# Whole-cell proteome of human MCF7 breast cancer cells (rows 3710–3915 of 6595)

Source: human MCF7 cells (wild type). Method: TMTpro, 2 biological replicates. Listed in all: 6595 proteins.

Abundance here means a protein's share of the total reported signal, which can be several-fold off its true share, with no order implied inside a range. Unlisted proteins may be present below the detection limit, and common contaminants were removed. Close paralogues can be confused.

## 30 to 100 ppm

| gene | protein id | protein name |
| --- | --- | --- |
| ABHD16A | O95870 | Phosphatidylserine lipase ABHD16A |
| ABI1 | Q8IZP0 | Abl interactor 1 |
| ACOT8 | O14734 | Acyl-coenzyme A thioesterase 8 |
| ADCK1 | Q86TW2 | AarF domain-containing protein kinase 1 |
| ADISSP | Q9GZN8 | Adipose-secreted signaling protein |
| ADPRS | Q9NX46 | ADP-ribosylhydrolase ARH3 |
| AFG2B | Q9BVQ7 | ATPase family gene 2 protein homolog B |
| AFTPH | Q6ULP2 | Aftiphilin |
| AGPAT2 | O15120 | 1-acyl-sn-glycerol-3-phosphate acyltransferase beta |
| AGPAT3 | Q9NRZ7 | 1-acyl-sn-glycerol-3-phosphate acyltransferase gamma |
| AKT1S1 | Q96B36 | Proline-rich AKT1 substrate 1 |
| ANKZF1 | Q9H8Y5 | tRNA endonuclease ANKZF1 |
| APPL2 | Q8NEU8 | DCC-interacting protein 13-beta |
| ARGLU1 | Q9NWB6 | Arginine and glutamate-rich protein 1 |
| ARL14EP | Q8N8R7 | ARL14 effector protein |
| ARL6IP4 | Q66PJ3 | ADP-ribosylation factor-like protein 6-interacting protein 4 |
| ARMC1 | Q9NVT9 | Armadillo repeat-containing protein 1 |
| ARRDC1 | Q8N5I2 | Arrestin domain-containing protein 1 |
| ATP11C | Q8NB49 | Phospholipid-transporting ATPase IG |
| ATXN3 | P54252 | Ataxin-3 |
| BOD1L1 | Q8NFC6 | Biorientation of chromosomes in cell division protein 1-like 1 |
| BSG | P35613 | Basigin |
| C11orf98 | E9PRG8 | Uncharacterized protein C11orf98 |
| C14orf119 | Q9NWQ9 | Uncharacterized protein C14orf119 |
| C3orf38 | Q5JPI3 | Uncharacterized protein C3orf38 |
| C5orf22 | Q49AR2 | UPF0489 protein C5orf22 |
| CACUL1 | Q86Y37 | CDK2-associated and cullin domain-containing protein 1 |
| CAMSAP1 | Q5T5Y3 | Calmodulin-regulated spectrin-associated protein 1 |
| CASKIN2 | Q8WXE0 | Caskin-2 |
| CCDC50 | Q8IVM0 | Coiled-coil domain-containing protein 50 |
| CCDC51 | Q96ER9 | Mitochondrial potassium channel |
| CCNT1 | O60563 | Cyclin-T1 |
| CDC123 | O75794 | Translation initiation factor eIF2 assembly protein |
| CDK5RAP2 | Q96SN8 | CDK5 regulatory subunit-associated protein 2 |
| CENPH | Q9H3R5 | Centromere protein H |
| CLK3 | P49761 | Dual specificity protein kinase CLK3 |
| COA3 | Q9Y2R0 | Cytochrome c oxidase assembly factor 3 homolog, mitochondrial |
| CORO1A | P31146 | Coronin-1A |
| CPNE2 | Q96FN4 | Copine-2 |
| CRELD2 | Q6UXH1 | Protein disulfide isomerase CRELD2 |
| CRTC2 | Q53ET0 | CREB-regulated transcription coactivator 2 |
| CSNK2B | P67870 | Casein kinase II subunit beta |
| CTDP1 | Q9Y5B0 | RNA polymerase II subunit A C-terminal domain phosphatase |
| DAXX | Q9UER7 | Death domain-associated protein 6 |
| DDX19B | Q9UMR2 | ATP-dependent RNA helicase DDX19B |
| DHRS7B | Q6IAN0 | Dehydrogenase/reductase SDR family member 7B |
| DHX32 | Q7L7V1 | Putative pre-mRNA-splicing factor ATP-dependent RNA helicase DHX32 |
| DLG5 | Q8TDM6 | Disks large homolog 5 |
| DPYSL5 | Q9BPU6 | Dihydropyrimidinase-related protein 5 |
| DYM | Q7RTS9 | Dymeclin |
| DYNC2I2 | Q96EX3 | Cytoplasmic dynein 2 intermediate chain 2 |
| DYNLL2 | Q96FJ2 | Dynein light chain 2, cytoplasmic |
| EGLN1 | Q9GZT9 | Egl nine homolog 1 |
| EIF4H | Q15056 | Eukaryotic translation initiation factor 4H |
| EML1 | O00423 | Echinoderm microtubule-associated protein-like 1 |
| ENDOD1 | O94919 | Endonuclease domain-containing 1 protein |
| ENTPD5 | O75356 | Nucleoside diphosphate phosphatase ENTPD5 |
| ERLIN1 | O75477 | Erlin-1 |
| ESPL1 | Q14674 | Separin |
| FAM118A | Q9NWS6 | Protein FAM118A |
| FAM241A | Q8N8J7 | Uncharacterized protein FAM241A |
| FBXO11 | Q86XK2 | F-box only protein 11 |
| FEZ2 | Q9UHY8 | Fasciculation and elongation protein zeta-2 |
| FKBP2 | P26885 | Peptidyl-prolyl cis-trans isomerase FKBP2 |
| FXN | Q16595 | Frataxin, mitochondrial |
| GALE | Q14376 | UDP-glucose 4-epimerase |
| GMPR2 | Q9P2T1 | GMP reductase 2 |
| GOLIM4 | O00461 | Golgi integral membrane protein 4 |
| GSK3A | P49840 | Glycogen synthase kinase-3 alpha |
| GTF2H2 | Q13888 | General transcription factor IIH subunit 2 |
| H1-3 | P16402 | Histone H1.3 |
| HGH1 | Q9BTY7 | Protein HGH1 homolog |
| HIF1AN | Q9NWT6 | Hypoxia-inducible factor 1-alpha inhibitor |
| HMGN4 | O00479 | High mobility group nucleosome-binding domain-containing protein 4 |
| HTRA2 | O43464 | Serine protease HTRA2, mitochondrial |
| ISG15 | P05161 | Ubiquitin-like protein ISG15 |
| ITCH | Q96J02 | E3 ubiquitin-protein ligase Itchy homolog |
| ITPK1 | Q13572 | Inositol-tetrakisphosphate 1-kinase |
| JUND | P17535 | Transcription factor JunD |
| KAT7 | O95251 | Histone acetyltransferase KAT7 |
| KDM1B | Q8NB78 | Lysine-specific histone demethylase 2 |
| KDM5C | P41229 | Lysine-specific demethylase 5C |
| KIF3A | Q9Y496 | Kinesin-like protein KIF3A |
| KIFC1 | Q9BW19 | Kinesin-like protein KIFC1 |
| KNL1 | Q8NG31 | Outer kinetochore KNL1 complex subunit KNL1 |
| KPNA4 | O00629 | Importin subunit alpha-3 |
| LENG8 | Q96PV6 | Leukocyte receptor cluster member 8 |
| LMAN2L | Q9H0V9 | VIP36-like protein |
| LMF2 | Q9BU23 | Lipase maturation factor 2 |
| LRCH1 | Q9Y2L9 | Leucine-rich repeat and calponin homology domain-containing protein 1 |
| LSM12 | Q3MHD2 | Protein LSM12 |
| LSM7 | Q9UK45 | U6 snRNA-associated Sm-like protein LSm7 |
| LXN | Q9BS40 | Latexin |
| M6PR | P20645 | Cation-dependent mannose-6-phosphate receptor |
| MACROD1 | Q9BQ69 | ADP-ribose glycohydrolase MACROD1 |
| MARCHF5 | Q9NX47 | E3 ubiquitin-protein ligase MARCHF5 |
| MCC | P23508 | Colorectal mutant cancer protein |
| MED15 | Q96RN5 | Mediator of RNA polymerase II transcription subunit 15 |
| MED4 | Q9NPJ6 | Mediator of RNA polymerase II transcription subunit 4 |
| MGA | Q8IWI9 | MAX gene-associated protein |
| MICAL3 | Q7RTP6 | [F-actin]-monooxygenase MICAL3 |
| MISP | Q8IVT2 | Mitotic interactor and substrate of PLK1 |
| MLST8 | Q9BVC4 | Target of rapamycin complex subunit LST8 |
| MORF4L1 | Q9UBU8 | Mortality factor 4-like protein 1 |
| MPDU1 | O75352 | Mannose-P-dolichol utilization defect 1 protein |
| MTM1 | Q13496 | Myotubularin |
| MTMR2 | Q13614 | Phosphatidylinositol-3,5-bisphosphate 3-phosphatase MTMR2 |
| MYCBP | Q99417 | c-Myc-binding protein |
| MYCBP2 | O75592 | E3 ubiquitin-protein ligase MYCBP2 |
| MYO19 | Q96H55 | Unconventional myosin-XIX |
| NANP | Q8TBE9 | N-acylneuraminate-9-phosphatase |
| NCOR2 | Q9Y618 | Nuclear receptor corepressor 2 |
| NFKB2 | Q00653 | Nuclear factor NF-kappa-B p100 subunit |
| NHEJ1 | Q9H9Q4 | Non-homologous end-joining factor 1 |
| NOL3 | O60936 | Nucleolar protein 3 |
| NOP53 | Q9NZM5 | Ribosome biogenesis protein NOP53 |
| NTHL1 | P78549 | Endonuclease III-like protein 1 |
| OARD1 | Q9Y530 | ADP-ribose glycohydrolase OARD1 |
| OBSL1 | O75147 | Obscurin-like protein 1 |
| ODF2 | Q5BJF6 | Outer dense fiber protein 2 |
| OTUD7B | Q6GQQ9 | OTU domain-containing protein 7B |
| P4HTM | Q9NXG6 | Transmembrane prolyl 4-hydroxylase |
| PARG | Q86W56 | Poly(ADP-ribose) glycohydrolase |
| PATL1 | Q86TB9 | Protein PAT1 homolog 1 |
| PCCA | P05165 | Propionyl-CoA carboxylase alpha chain, mitochondrial |
| PCYT1A | P49585 | Choline-phosphate cytidylyltransferase A |
| PI4K2B | Q8TCG2 | Phosphatidylinositol 4-kinase type 2-beta |
| PIGS | Q96S52 | GPI-anchor transamidase component PIGS |
| PIK3R1 | P27986 | Phosphatidylinositol 3-kinase regulatory subunit alpha |
| PIN1 | Q13526 | Peptidyl-prolyl cis-trans isomerase NIMA-interacting 1 |
| PKIB | Q9C010 | cAMP-dependent protein kinase inhibitor beta |
| PNPLA4 | P41247 | Patatin-like phospholipase domain-containing protein 4 |
| POLB | P06746 | DNA polymerase beta |
| POLE2 | P56282 | DNA polymerase epsilon subunit 2 |
| PPM1F | P49593 | Protein phosphatase 1F |
| PPM1L | Q5SGD2 | Protein phosphatase 1L |
| PRKCI | P41743 | Protein kinase C iota type |
| PTBP2 | Q9UKA9 | Polypyrimidine tract-binding protein 2 |
| PTPN9 | P43378 | Tyrosine-protein phosphatase non-receptor type 9 |
| PTPRG | P23470 | Receptor-type tyrosine-protein phosphatase gamma |
| PTRH1 | Q86Y79 | Peptidyl-tRNA hydrolase |
| QSER1 | Q2KHR3 | Glutamine and serine-rich protein 1 |
| RAB17 | Q9H0T7 | Ras-related protein Rab-17 |
| RAB29 | O14966 | Ras-related protein Rab-7L1 |
| RAD51C | O43502 | DNA repair protein RAD51 homolog 3 |
| RB1CC1 | Q8TDY2 | RB1-inducible coiled-coil protein 1 |
| RBBP4 | Q09028 | Histone-binding protein RBBP4 |
| RBFA | Q8N0V3 | Putative ribosome-binding factor A, mitochondrial |
| RBM5 | P52756 | RNA-binding protein 5 |
| RBPJ | Q06330 | Recombining binding protein suppressor of hairless |
| RCC1L | Q96I51 | RCC1-like G exchanging factor-like protein |
| RCL1 | Q9Y2P8 | RNA 3'-terminal phosphate cyclase-like protein |
| RNPS1 | Q15287 | RNA-binding protein with serine-rich domain 1 |
| RTKN | Q9BST9 | Rhotekin |
| RWDD4 | Q6NW29 | RWD domain-containing protein 4 |
| SAMD4B | Q5PRF9 | Protein Smaug homolog 2 |
| SAR1B | Q9Y6B6 | Small COPII coat GTPase SAR1B |
| SDF4 | Q9BRK5 | 45 kDa calcium-binding protein |
| SEPHS2 | Q99611 | Selenide, water dikinase 2 |
| SHCBP1 | Q8NEM2 | SHC SH2 domain-binding protein 1 |
| SLC16A1 | P53985 | Monocarboxylate transporter 1 |
| SLC33A1 | O00400 | Acetyl-coenzyme A transporter 1 |
| SMARCD1 | Q96GM5 | SWI/SNF-related matrix-associated actin-dependent regulator of chromatin subfamily D member 1 |
| SMPDL3B | Q92485 | Acid sphingomyelinase-like phosphodiesterase 3b |
| SNIP1 | Q8TAD8 | Smad nuclear-interacting protein 1 |
| SNU13 | P55769 | NHP2-like protein 1 |
| SNX12 | Q9UMY4 | Sorting nexin-12 |
| SPAG1 | Q07617 | Sperm-associated antigen 1 |
| SREK1 | Q8WXA9 | Splicing regulatory glutamine/lysine-rich protein 1 |
| SRFBP1 | Q8NEF9 | Serum response factor-binding protein 1 |
| SRPK2 | P78362 | SRSF protein kinase 2 |
| SRR | Q9GZT4 | Serine racemase |
| STK3 | Q13188 | Serine/threonine-protein kinase 3 |
| STX4 | Q12846 | Syntaxin-4 |
| STX7 | O15400 | Syntaxin-7 |
| SUDS3 | Q9H7L9 | Sin3 histone deacetylase corepressor complex component SDS3 |
| SUSD2 | Q9UGT4 | Sushi domain-containing protein 2 |
| TACC2 | O95359 | Transforming acidic coiled-coil-containing protein 2 |
| TAOK1 | Q7L7X3 | Serine/threonine-protein kinase TAO1 |
| TBC1D2 | Q9BYX2 | TBC1 domain family member 2A |
| TBL1X | O60907 | F-box-like/WD repeat-containing protein TBL1X |
| TDP2 | O95551 | Tyrosyl-DNA phosphodiesterase 2 |
| TEFM | Q96QE5 | Transcription elongation factor, mitochondrial |
| TERF2IP | Q9NYB0 | Telomeric repeat-binding factor 2-interacting protein 1 |
| TFB2M | Q9H5Q4 | Dimethyladenosine transferase 2, mitochondrial |
| THBS1 | P07996 | Thrombospondin-1 |
| TLN2 | Q9Y4G6 | Talin-2 |
| TMED7 | Q9Y3B3 | Transmembrane emp24 domain-containing protein 7 |
| TMEM109 | Q9BVC6 | Voltage-gated monoatomic cation channel TMEM109 |
| TRAF6 | Q9Y4K3 | TNF receptor-associated factor 6 |
| TRAPPC2B | P0DI82 | Trafficking protein particle complex subunit 2B |
| TRAPPC6A | O75865 | Trafficking protein particle complex subunit 6A |
| TSEN54 | Q7Z6J9 | tRNA-splicing endonuclease subunit Sen54 |
| UBE2G1 | P62253 | Ubiquitin-conjugating enzyme E2 G1 |
| UQCC1 | Q9NVA1 | Ubiquinol-cytochrome c reductase complex assembly factor 1 |
| UQCC2 | Q9BRT2 | Ubiquinol-cytochrome c reductase complex assembly factor 2 |
| USE1 | Q9NZ43 | Vesicle transport protein USE1 |
| VKORC1 | Q9BQB6 | Vitamin K epoxide reductase complex subunit 1 |
| VPS13D | Q5THJ4 | Intermembrane lipid transfer protein VPS13D |
| VPS18 | Q9P253 | Vacuolar protein sorting-associated protein 18 homolog |
| VPS41 | P49754 | Vacuolar protein sorting-associated protein 41 homolog |
| VTA1 | Q9NP79 | Vacuolar protein sorting-associated protein VTA1 homolog |
| WDR45B | Q5MNZ6 | WD repeat domain phosphoinositide-interacting protein 3 |
| ZER1 | Q7Z7L7 | Protein zer-1 homolog |
| ZHX1 | Q9UKY1 | Zinc fingers and homeoboxes protein 1 |
| ZNG1B | Q8IUF1 | Zinc-regulated GTPase metalloprotein activator 1B |